**Drosophila melanogaster Ran GTPase-activating protein (RanGAP) [Q9VIW3]**

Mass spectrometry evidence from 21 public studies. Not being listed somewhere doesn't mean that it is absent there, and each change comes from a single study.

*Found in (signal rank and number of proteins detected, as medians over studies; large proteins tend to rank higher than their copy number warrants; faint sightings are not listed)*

  S2R+ cells: rank 450 of 4200 (1 study)
  S2 cells: rank 370 of 1400 (1 study)
  S2 cells (Drosophila melanogaster with Cricket paralysis virus): rank 380 of 1400 (1 study)
  embryo: rank 450 of 1600 (1 study)
  testis: rank 1300 of 5700 (1 study)
  prepupa: rank 1500 of 6900 (1 study)
  midgut: rank 1100 of 2400 (1 study)
  larva: rank 1600 of 5100 (2 studies, 1200 to 1900)
  whole body: rank 1600 of 4900 (2 studies, 940 to 2300)
  head: rank 1900 of 5300 (3 studies, 1600 to 2200)

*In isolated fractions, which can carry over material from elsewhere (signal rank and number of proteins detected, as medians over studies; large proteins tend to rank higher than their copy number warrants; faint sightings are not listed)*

  embryo, nucleus: rank 160 of 3600 (1 study)
  Kc167 cells, nucleus: rank 280 of 3600 (1 study)
  L2-4 cells, chromatin: rank 290 of 3400 (1 study)
  L2-4 cells, final pellet: rank 290 of 3300 (1 study)
  L2-4 cells, soluble nuclear extract: rank 350 of 3800 (1 study)
  ovarian somatic cells, chromatin: rank 160 of 690 (1 study)
  L2-4 cells, cytoplasm: rank 440 of 3300 (1 study)
  S2 cells, lipid droplets: rank 510 of 4100 (1 study)
  L2-4 cells, membranes: rank 500 of 3900 (1 study)

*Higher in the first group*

  dissected guts of adult male Drosophila melanogaster; P. entomophila infection (6 h) vs uninfected: 1.9-fold (n=5)
  dissected guts of adult male Drosophila melanogaster; P. entomophila infection (16 h) vs uninfected: 2.9-fold (n=5)
  dissected guts of adult female Drosophila melanogaster; P. entomophila infection (16 h) vs uninfected: 2.8-fold (n=5)

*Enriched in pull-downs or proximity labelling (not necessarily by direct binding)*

  NeutrAvidin pull-downs of biotinylated proteins from fat body of Drosophila melanogaster larvae 0 h after wing imaginal disc ablation; cytosolic V5-TurboID vs lacZ without TurboID: 13-fold (n=3)
  immunoprecipitates from synaptosome preparations of adult Drosophila melanogaster heads; anti-BRP immunoprecipitation vs IgG control: 6.4-fold (n=4)
  streptavidin pull-downs of biotinylated proteins from Drosophila S2 cells; dSTING-MiniTurbo pull-down vs EGFP control: 2.2-fold (n=6)

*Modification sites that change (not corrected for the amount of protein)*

  K245 SUMOylation (diGly remnant on lysine) (Q9VIW3): ovaries of adult Drosophila melanogaster, Ni-affinity purified and K-GG enriched; 6xHis-SUMO-TR pull-down vs wild-type control pull-down: quantified only in His-SUMO (n=3)